**Homo sapiens NFYB (Nuclear transcription factor Y subunit beta)**

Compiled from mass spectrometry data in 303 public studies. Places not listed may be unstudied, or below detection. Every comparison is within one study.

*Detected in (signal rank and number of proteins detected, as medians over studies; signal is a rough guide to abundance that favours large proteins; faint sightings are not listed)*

• double-positive cells: no. 1100 of 5800 (1 study)
• neurons: no. 1100 of 5800 (1 study)
• AMO-1 cells: no. 1200 of 5300 (1 study)
• neural progenitor cells: no. 1500 of 7300 (3 studies, 940 to 2200)
• H441 cells: no. 1900 of 7600 (3 studies, 1800 to 2000)
• prostate cancer cells: no. 2200 of 9600 (1 study)
• SW1463 cells: no. 2300 of 8600 (1 study)
• colon organoids: no. 2000 of 6800 (1 study)
• lymphoma cell lines: no. 2400 of 9100 (1 study)
• neural stem cells: no. 2300 of 8400 (2 studies, 2100 to 2500)
• HEK293T cells: no. 2200 of 7200 (9 studies, middle half 1400 to 3400)
• AC16 cells: no. 2200 of 6500 (2 studies, 1800 to 2500)
• MCF-7 cells: no. 2200 of 6400 (5 studies, 640 to 2900)
• medulloblastoma: no. 2400 of 7700 (2 studies, 2000 to 2700)
• T-ALL cells: no. 2400 of 7500 (1 study)
• H1299 cells: no. 2200 of 5900 (2 studies, 1600 to 2800)
• BEAS-2B cells: no. 1500 of 2600 (1 study)
• iPSC-derived neurons: no. 2400 of 6900 (3 studies, 2000 to 3700)
• mobilized peripheral blood CD34+ cells: no. 2700 of 8300 (1 study)
• leukemic stem/progenitor cells: no. 2600 of 7800 (1 study)
• LPS141 cells: no. 2400 of 6600 (1 study)
• Merkel cell carcinoma xenograft tumor (Homo sapiens with Mus musculus): no. 3100 of 11000 (1 study)
• HAP1 cells: no. 2500 of 6700 (10 studies, middle half 2100 to 2900)
• LP-1 cells: no. 2700 of 8100 (1 study)
• monocyte-derived macrophages: no. 2400 of 6300 (2 studies, 1000 to 3800)
• KM12 cells: no. 2500 of 6700 (1 study)
• medulloblastoma tumor: no. 2800 of 8300 (1 study)
• CD4+ T cells: no. 2700 of 7700 (2 studies, 2500 to 2900)
• PSN1 cells: no. 2900 of 8900 (1 study)
• MEG-01 cells: no. 2700 of 7300 (2 studies, 2500 to 2900)
• OPM-2 cells: no. 2800 of 8100 (1 study)
• IMR-90 cells: no. 2700 of 7500 (1 study)
• umbilical vein endothelial cells: no. 2600 of 6700 (1 study)
• Flp-In 293 cells: no. 2800 of 7700 (1 study)
• T-REx-293 cells: no. 3100 of 8900 (1 study)
• A2780 cells: no. 2800 of 7300 (3 studies, 1500 to 3100)
• induced pluripotent stem cells: no. 3000 of 7900 (9 studies, middle half 2600 to 4000)
• 22Rv1 cells: no. 2600 of 6000 (3 studies, 890 to 3700)
• NT2-D1 cells: no. 2300 of 4800 (1 study)
• lung tumor: no. 2800 of 6800 (2 studies, 2700 to 2900)
• HSMM-C3 cells: no. 2200 of 4100 (1 study)
• aortic endothelial cells: no. 3200 of 8600 (1 study)
• exocrine pancreas: no. 2800 of 6700 (1 study)
• HEK293 Flp-In cells: no. 3100 of 8400 (1 study)
• EBC-1 cells: no. 2900 of 7100 (1 study)
• mammary epithelial and breast cancer cell lines: no. 2300 of 4300 (1 study)
• Jurkat cells: no. 2800 of 6700 (8 studies, middle half 2200 to 3200)
• dermal fibroblasts: no. 2700 of 5800 (2 studies, 1700 to 3600)
• MOLT-4 cells: no. 2700 of 6100 (1 study)
• vertebra: no. 2600 of 5700 (1 study)
• CD8+ CAR-T cells: no. 2800 of 6400 (1 study)
• HUVEC: no. 3300 of 8900 (2 studies, 3000 to 3600)
• A431 cells: no. 3100 of 7900 (3 studies, 2100 to 4500)
• SK-MEL-147 cells: no. 3100 of 8000 (1 study)
• MM.1S cells: no. 2900 of 6800 (5 studies, 1700 to 4500)
• A549 cells (Homo sapiens with Severe acute respiratory syndrome coronavirus 2): no. 2400 of 4500 (1 study)
• K562 cells: no. 2900 of 6900 (10 studies, middle half 2100 to 3800)
• iPS cells: no. 3000 of 7100 (2 studies, 2800 to 3200)
• DAOY cells: no. 3000 of 7000 (1 study)
• pancreatic islets: no. 3000 of 6900 (1 study)
• HEL cells: no. 2700 of 5500 (1 study)
• thymus: no. 2000 of 3100 (1 study)
• iPSC-derived cardiomyocytes: no. 2800 of 6200 (3 studies, 2200 to 2900)
• HMC3 cells: no. 3300 of 8100 (2 studies, 2300 to 4200)
• cholangiocytes: no. 3200 of 7500 (1 study)
• BLM cells: no. 3200 of 7700 (1 study)
• SK-MEL-2 cells: no. 3000 of 6600 (1 study)
• spleen: no. 2100 of 3200 (1 study)
• HCT116 cells: no. 3100 of 7000 (12 studies, middle half 3000 to 3800)
• monocytes: no. 2000 of 3000 (1 study)
• Kasumi-1 cells: no. 2500 of 4500 (1 study)
• OCI-AML3 cells: no. 2500 of 4300 (1 study)
• THP-1 macrophages: no. 2800 of 5500 (2 studies, 2300 to 3200)
• SW480 cells: no. 3400 of 8200 (4 studies, 2900 to 4700)
• teratoma: no. 2200 of 3400 (1 study)
• NCI-H2030 cells: no. 3000 of 6200 (1 study)
• AML blasts: no. 2900 of 5800 (2 studies, 2400 to 3400)
• SNU-C5 cells: no. 3400 of 8000 (1 study)
• DLD-1 cells: no. 3700 of 9300 (2 studies, 3000 to 4300)
• iPSC-derived neuronal cells: no. 3400 of 7600 (1 study)
• HT-1080 cells: no. 2800 of 5000 (1 study)
• HEK293 cells: no. 3300 of 7100 (22 studies, middle half 2700 to 4100)
• iPSC-derived macrophages: no. 3700 of 9100 (1 study)
• AGS cells: no. 2800 of 5300 (3 studies, 2500 to 2900)
• U2OS cells: no. 3400 of 7400 (5 studies, 2500 to 5400)
• SNU-C5 cells (Homo sapiens with Escherichia coli): no. 3800 of 9100 (1 study)
• SH-SY5Y cells: no. 3400 of 7500 (7 studies, 2300 to 5900)
• brain endothelial cells: no. 3600 of 8500 (1 study)
• tumor: no. 3100 of 6200 (1 study)
• MV4-11 cells: no. 3300 of 7000 (4 studies, 2300 to 4700)
• stem cell-derived cerebral organoids: no. 3000 of 5600 (1 study)
• breast: no. 3500 of 7300 (1 study)
• lung endothelial cells: no. 3700 of 8500 (1 study)
• liver: no. 3300 of 6600 (2 studies, 3100 to 3500)
• breast tumor: no. 2900 of 4900 (1 study)
• PC-3 cells: no. 3500 of 7200 (4 studies, 2300 to 4500)
• cardiac endothelial cells: no. 3800 of 8400 (1 study)
• NCI-H1975 cells: no. 3700 of 7900 (1 study)
• BeWo b30 cells: no. 2600 of 4000 (1 study)
• LNCaP cells: no. 3400 of 6600 (3 studies, 2700 to 4600)
• memory T cells: no. 3100 of 5500 (1 study)
• A549 cells: no. 3700 of 8000 (7 studies, 2000 to 5000)
• cerebral organoids: no. 3500 of 6800 (2 studies, 3000 to 3900)
• blood neutrophils: no. 2700 of 4000 (1 study)
• liver endothelial cells: no. 3900 of 8400 (1 study)
• KYSE-270 cells: no. 3900 of 8300 (1 study)
• MCF7 and T47D cells: no. 3700 of 7400 (1 study)
• HT-29 cells: no. 4100 of 9100 (3 studies, 4000 to 4500)
• naive T cells: no. 3100 of 5400 (1 study)
• PANC-1 cells: no. 3800 of 7800 (3 studies, 2900 to 3900)
• ovarian tumor: no. 3900 of 8100 (2 studies, 3200 to 4600)
• SW620 cells: no. 3700 of 7200 (2 studies, 2800 to 4600)
• kidney endothelial cells: no. 4000 of 8500 (1 study)
• peripheral blood AML blasts: no. 3300 of 5500 (1 study)
• THP-1 cells: no. 3400 of 6200 (6 studies, 2200 to 4200)
• testis: no. 3300 of 5700 (1 study)
• HMy2.C1R cells: no. 3900 of 7700 (1 study)
• high-grade glioma: no. 3000 of 4600 (1 study)
• RS4;11 cells: no. 3400 of 5800 (1 study)
• peripheral blood leukemia cells: no. 3300 of 5600 (2 studies, 3300 to 3400)
• HepG2 cells: no. 3900 of 7700 (6 studies, 2000 to 4900)
• pancreatic stellate cells: no. 2900 of 4200 (1 study)
• endothelial colony forming cells: no. 4100 of 8300 (1 study)
• Calu-3 cells (Homo sapiens with Severe acute respiratory syndrome coronavirus 2): no. 3900 of 7500 (2 studies, 2700 to 5000)
• OCI-AML2 cells: no. 3000 of 4400 (1 study)
• A1847 cells: no. 3000 of 4400 (1 study)
• peripheral blood mononuclear cells: no. 3500 of 5900 (1 study)
• A549 cells (Homo sapiens with Human adenovirus C serotype 5): no. 3400 of 5600 (1 study)
• articular chondrocytes: no. 3900 of 7200 (1 study)
• SK-N-SH cells (Homo sapiens with Severe acute respiratory syndrome coronavirus 2): no. 3200 of 4600 (1 study)
• pancreatic neuroendocrine neoplasm: no. 3900 of 7000 (1 study)
• pancreas: no. 3700 of 6300 (2 studies, 3500 to 3900)
• embryonic stem cells: no. 4300 of 8300 (2 studies, 3200 to 5300)
• Huh7 cells: no. 4400 of 9000 (2 studies, 4000 to 4900)
• AML cells: no. 3600 of 6000 (1 study)
• iPSC-derived midbrain progenitor cells: no. 3900 of 6700 (1 study)
• skin: no. 3500 of 5200 (1 study)
• 1BR3-hTERT cells: no. 4100 of 7400 (1 study)
• EA.hy926 cells: no. 4200 of 7900 (2 studies, 4200 to 4300)
• blood outgrowth endothelial cells: no. 4400 of 8300 (1 study)
• NCI-H660 cells: no. 4700 of 9500 (1 study)
• MCF10A cells: no. 4500 of 8400 (2 studies, 3900 to 5000)
• LM2 cells: no. 4200 of 7400 (1 study)
• colorectal tumor: no. 4900 of 10000 (1 study)
• SU.86.86 cells: no. 4400 of 7900 (1 study)
• MDA-MB-231 cells: no. 3900 of 6100 (8 studies, middle half 2200 to 4200)
• T cells: no. 3500 of 5100 (1 study)
• granulosa cells: no. 3800 of 5700 (1 study)
• COR-L24 cells: no. 4600 of 8500 (1 study)
• luminal progenitor cells: no. 3800 of 5800 (1 study)
• EOL-1 cells: no. 3900 of 5900 (1 study)
• pancreatic tumor: no. 4600 of 8200 (2 studies, 4300 to 4900)
• HFFF2 cells: no. 4300 of 6700 (1 study)
• DU145 cells: no. 4100 of 6200 (2 studies, 4000 to 4200)
• SUM159PT cells: no. 4400 of 7200 (1 study)
• skin organoid epidermis: no. 4400 of 7100 (1 study)
• skin fibroblasts: no. 4500 of 7300 (2 studies, 4000 to 5100)
• HFFF2 cells (Homo sapiens with Human betaherpesvirus 5): no. 4400 of 6800 (1 study)
• jejunal enteroids: no. 4400 of 6700 (1 study)
• SK-N-BE(2) cells: no. 4600 of 7600 (1 study)
• melanoma cells: no. 4600 of 7400 (1 study)
• MIA PaCa-2 cells: no. 4700 of 7700 (2 studies, 3600 to 5800)
• jejunal mucosa: no. 4300 of 6400 (1 study)
• skin tumor: no. 4300 of 6500 (1 study)
• HFFF-TERT fibroblasts (Homo sapiens with Vaccinia virus): no. 4600 of 7200 (1 study)
• colorectal cancer organoids: no. 4300 of 6200 (1 study)
• HFFF-TERT fibroblasts: no. 4600 of 7000 (1 study)
• choroid plexus organoids: no. 4400 of 6300 (1 study)
• head and neck squamous cell carcinoma tumor: no. 5300 of 9200 (1 study)
• Ramos cells: no. 4500 of 6700 (2 studies, 4400 to 4600)
• OCI-Ly1 cells: no. 4900 of 7900 (1 study)
• iPSC-derived dopaminergic neurons: no. 5200 of 8800 (1 study)
• BE(2)-C cells: no. 4800 of 7400 (1 study)
• MDA-MB-468 cells: no. 4600 of 6700 (1 study)
• QBI-293 cells: no. 4700 of 7000 (1 study)
• NALM-6 cells: no. 5100 of 8100 (1 study)
• N/TERT-1 keratinocytes: no. 4800 of 6900 (1 study)
• LS180 cells: no. 6100 of 11000 (1 study)
• LS1034 cells: no. 5200 of 7900 (1 study)
• glioblastoma cells: no. 5000 of 7200 (3 studies, 4100 to 5400)
• 293T cells (Homo sapiens with Severe acute respiratory syndrome coronavirus 2): no. 5200 of 7600 (1 study)
• 293T cells: no. 5200 of 7600 (1 study)
• gastric cancer cell lines: no. 5200 of 7500 (1 study)
• ARPE-19 cells: no. 5600 of 8300 (1 study)
• embryoid bodies: no. 6100 of 9500 (1 study)
• A375 cells: no. 6000 of 9000 (1 study)
• lentoid bodies: no. 5900 of 8700 (1 study)
• SK-MEL-28 cells: no. 6700 of 11000 (1 study)
• 1321N1 cells: no. 7000 of 11000 (1 study)

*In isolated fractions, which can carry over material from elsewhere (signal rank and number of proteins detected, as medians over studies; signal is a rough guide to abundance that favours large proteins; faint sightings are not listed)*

• BEAS-2B cells, nucleus: no. 480 of 3600 (1 study)
• IMR-90 cells, soluble fraction: no. 1900 of 7100 (1 study)

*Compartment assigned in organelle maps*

• nucleosol: HCC827 cells, MCF7 cells, NCI-H322 cells
• nucleus: NCI-H1975 cells, HEK293 cells

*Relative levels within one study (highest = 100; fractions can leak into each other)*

• HCC38 cells 100, MCF7 cells 78, CAL-51 cells 78, T47D cells 68, down to HCC1419 cells 47
• KYSE-270 cells 100, SU.86.86 cells 67, COR-L24 cells 67, TT cells 24
• induced pluripotent stem cells 100, HUVEC 26, iPSC-derived endothelial cells 20
• HLE cells 100, SNU-387 cells 93, PH5CH hepatocytes 69, HLF cells 65, down to PLC/PRF/5 cells 5
• K562 cells 100, Jurkat cells 75, A431 cells 70, MCF7 cells 69, down to SK-MEL-2 cells 37
• PH5CM-LTb1 cells 100, PH5CH-LTm cells 80, HLE cells 71, SNU-387 cells 67, down to PLC/PRF/5 cells 3
• fractions of neural stem cells: nucleus 100, whole 35, cytosol 21

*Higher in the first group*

• triple-negative breast tumor vs matched adjacent non-tumor tissue [surgically resected breast tissue from patients with triple-negative breast cancer]: 1.7× (n=9)
• chronic heat stress 39 °C for 1 day vs 37 °C, Hsp90β knockout [human HEK293T cells]: 1.7× (n=3)
• day 1 vs day 0 of neuronal differentiation [H9 human embryonic stem cells differentiating into induced neurons by NGN2 induction]: 1.4× (n=2)
• day 8 vs day 0 of neuronal differentiation [H9 human embryonic stem cells differentiating into induced neurons by NGN2 induction]: 1.4× (n=2)
• iPSC 201B7 vs parental dermal fibroblasts [human induced pluripotent stem cells 201B7 vs human dermal fibroblasts HDF1388 in culture]: 5.7× (n=3)
• MPP8 knockout vs non-targeting control [human SK-N-BE2 neuroblastoma cells expressing Cas9]: quantified only in MPP8 knockout (n=3)
• synovial sarcoma vs undifferentiated pleomorphic sarcoma [formalin-fixed paraffin-embedded soft tissue sarcoma tumours from patients]: 2× (n=8)
• hypoxia vs normoxia, both at pH 7.4 [human SW1222 colorectal cancer cells]: 3.1× (n=3)
• TNF plus cycloheximide (24 h) vs before treatment [culture supernatant of human THP-1 cells]: quantified only in 24 h (n=4)

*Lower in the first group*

• 6 Gy irradiation (48 h) vs untreated, in PBRM1 knockout cells [human 1BR3-hTERT immortalized fibroblasts]: 1.5× (n=2)
• bleomycin (60 ug/mL, 72 h) vs DMSO control [human A549 lung adenocarcinoma cells]: 2.1× (n=5)
• adipogenic differentiation (14 days) vs undifferentiated [human bone marrow-derived mesenchymal stromal cells expanded in culture]: 3.9× (n=5)
• rosiglitazone vs solvent control [adipocytes differentiated in culture from stromal vascular fraction cells of human subcutaneous adipose tissue]: quantified only in solvent (n=7)
• WEHI-092 (10 µM, 6 h) vs DMSO [human DLD-1 colorectal cancer cells]: 2.1× (n=5)
• WEHI-092 (6 h) vs DMSO [human DLD-1 colorectal adenocarcinoma cells]: 2.1× (n=5)
• AAV5 triple transfection (72 h) vs mock transfection [human FreeStyle 293-F (HEK293) suspension cells]: 5× (n=3)
• MG132 vs DMSO in complete medium [human HEK293T cells]: 1.6× (n=4)
• MG132 vs DMSO in cysteine-free medium [human HEK293T cells]: 1.6× (n=4)
• 14 days on 3D PDMS scaffolds vs day 0 [CD34-positive hematopoietic stem cells from mobilized peripheral blood of healthy donors, expanded in vitro]: 1.5× (n=4)
• replicative senescent vs proliferative [NP-40-soluble fraction of human IMR90 lung fibroblasts]: 1.5× (n=4)
• replicative senescent vs proliferative, both ATP-supplemented [NP-40-soluble fraction of human IMR90 lung fibroblasts]: 1.6× (n=4)
• serum starvation (0.01% FBS, 1 day) vs complete medium [proliferative early-passage human IMR90 lung fibroblasts]: 1.6× (n=3)
• Ngn2-induced neurons (18 days) vs hiPSCs [human hiPSC-derived Ngn2-induced neurons vs human hiPSCs]: 8.6× (n=2)
• day 60 vs day 5 of maturation, wild type [human iPSC-derived cardiomyocytes]: 4.4× (n=3)
• day 60 vs day 5 of maturation, cTnC D65A mutant [human iPSC-derived cardiomyocytes]: quantified only in D65A day 5 (n=3)
• iPSC-derived endothelial cells (day 21) vs undifferentiated iPSCs [human iPSC-derived endothelial cells vs human induced pluripotent stem cells]: 5× (n=3)
• day 17 of differentiation vs day 0 [human induced pluripotent stem cells differentiated into keratinocytes in culture]: 2.4× (n=5)
• day 3 of neuronal differentiation vs undifferentiated iPSCs [human KOLF2.1J iPSCs differentiated into neurons in culture]: 1.5× (n=5)
• day 7 of neuronal differentiation vs undifferentiated iPSCs [human KOLF2.1J iPSCs differentiated into neurons in culture]: 3.1× (n=5)
• day 10 of neuronal differentiation vs undifferentiated iPSCs [human KOLF2.1J iPSCs differentiated into neurons in culture]: 3.7× (n=5)
• day 14 of neuronal differentiation vs undifferentiated iPSCs [human KOLF2.1J iPSCs differentiated into neurons in culture]: 5× (n=5)
• day 21 of neuronal differentiation vs undifferentiated iPSCs [human KOLF2.1J iPSCs differentiated into neurons in culture]: 9.3× (n=5)
• day 5 vs day 0 of doxycycline-induced NGN3 differentiation [human NGN3-inducible iPSC-derived neurons (NGN3m line) differentiated in culture]: 2.9× (n=3)
• day 4 of differentiation vs day 0 iPSCs [human Ff-I01 iPSCs differentiated into hepatocyte-like cells in 2D culture]: 1.6× (n=2)
• day 7 of differentiation vs day 0 iPSCs [human Ff-I01 iPSCs differentiated into hepatocyte-like cells in 2D culture]: 1.6× (n=3)
• day 9 of differentiation vs day 0 iPSCs [human Ff-I01 iPSCs differentiated into hepatocyte-like cells in 2D culture]: 1.7× (n=3)
• day 11 of differentiation vs day 0 iPSCs [human Ff-I01 iPSCs differentiated into hepatocyte-like cells in 2D culture]: 2.1× (n=3); this study has 3 more such comparisons
• imatinib-resistant ImR vs parental K562, both drug-free [human K562 chronic myeloid leukemia cells and their imatinib-resistant derivative ImR]: 1.6× (n=4)
• 10 nM R1881 vs ethanol vehicle [human LNCaP cells grown in charcoal-stripped serum medium]: 1.6× (n=3)
• palbociclib (7 days) vs DMSO, in serum-containing medium [human MDA-MB-231 breast cancer cells]: 3.6× (n=2)
• palbociclib (7 days) vs DMSO, serum-free medium for the last 24 h [human MDA-MB-231 breast cancer cells]: 2.9× (n=3)
• 100 nM crenolanib vs DMSO control [human MOLM-14 acute myeloid leukemia cells]: 1.3× (n=3)
• day 59 duct-like organoids vs day 13 pancreatic progenitors [pancreatic cells differentiated in vitro from human embryonic stem cell line HUES8]: 1.4× (n=3)
• PC3 prostate cancer cells vs benign RWPE-1 cells, both in MEM [human PC3 prostate cancer cells vs human RWPE-1 benign prostate epithelial cells]: 1.6× (n=3)
• day 8 vs day 0 of neuronal induction, 2D culture [human ReNcell neural stem cells differentiated into neurons]: 1.3× (n=2)
• day 18 vs day 0 of neuronal induction, 2D culture [human ReNcell neural stem cells differentiated into neurons]: 1.5× (n=2)
• day 18 vs day 0 of neuronal induction, 3D culture [human ReNcell neural stem cells differentiated into neurons]: 2.4× (n=2)
• 500 nM decitabine vs untreated [human SKOV3-IP1 ovarian cancer cells]: 2.4× (n=3)
• PMA-differentiated M0 macrophages vs undifferentiated THP-1 monocytes [PMA-differentiated human THP-1 macrophages vs human THP-1 cells]: 1.8× (n=3)
• DON plus prostratin vs untreated [human U937 promonocytic cells]: 1.3× (n=3)

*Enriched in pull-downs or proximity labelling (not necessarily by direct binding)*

• anti-IGF2BP3 pull-down vs control IgG, DMSO vehicle [anti-IGF2BP3 or control IgG immunoprecipitates from human HCT116 cells]: quantified only in IGF2BP3 DMSO (n=3)
• wild-type promoter bait vs mutated promoter bait [DNA-bait pull-downs from extracts of human acute leukemia cells]: quantified only in promoter wild-type (n=4)

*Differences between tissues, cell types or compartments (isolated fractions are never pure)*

• nucleus vs cytosol, resting cells [Homo sapiens CD4+ T cells]: 3.8× higher (n=3)
• nuclear vs cytoplasmic fraction, mock-infected [Homo sapiens foreskin fibroblasts]: 2.4× higher (n=3)
• immortalized HCMEC/D3 cells vs primary HBMVEC [Homo sapiens]: 8.2× higher (n=3)
• HUVECs vs iPSCs [Homo sapiens]: 3.9× lower (n=3)
• nucleus vs whole cell input [human neural stem cells]: 2.8× higher (n=4)
• nucleus vs cytosol [human neural stem cells]: 4.7× higher (n=4)
• PC3 vs 22RV1 cells, both vehicle controls in full medium [Homo sapiens]: 3.6× lower (n=2)